Macaca fascicularis Exportin-2 (EGM_01994)

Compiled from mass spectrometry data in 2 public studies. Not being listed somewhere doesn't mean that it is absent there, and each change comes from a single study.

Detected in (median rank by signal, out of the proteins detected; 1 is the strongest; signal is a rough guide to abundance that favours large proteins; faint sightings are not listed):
- spinal cord	no. 700 of 5200 (1 study)
- cerebral cortex	no. 830 of 5300 (1 study)
- liver	no. 1300 of 4300 (1 study)